## Ile-Lys

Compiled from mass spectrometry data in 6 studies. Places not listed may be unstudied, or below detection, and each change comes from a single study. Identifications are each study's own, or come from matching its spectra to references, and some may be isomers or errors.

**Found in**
cultured cells (Eggerthella lenta) | 1 study
cultured cells (Fusobacterium nucleatum) | 1 study
jejunum lumen (Homo sapiens) | 1 study
A549 cells (Homo sapiens) | 1 study
A549 cells (Homo sapiens with Rickettsia parkeri) | 1 study
macrophages (Mus musculus) | 1 study
cecal contents (Mus musculus) | 1 study
cecal contents (Mus musculus with Eggerthella lenta) | 1 study
large intestine contents (Mus musculus) | 1 study
large intestine contents (Mus musculus with Eggerthella lenta) | 1 study
small intestine contents (Mus musculus) | 1 study
small intestine contents (Mus musculus with Eggerthella lenta) | 1 study
feces (microbial community with Homo sapiens) | 1 study

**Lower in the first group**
anaerobic liquid cultures of Fusobacterium nucleatum (cells and medium); 48 h vs 6 h of growth in CHG medium: 17-fold (n=3)
anaerobic liquid cultures of Fusobacterium nucleatum (cells and medium); 48 h vs 6 h of growth in Gifu medium: 34-fold (n=3)
anaerobic liquid cultures of Fusobacterium nucleatum (cells and medium); 48 h vs 6 h of growth in Mega medium: 7.2-fold (n=3)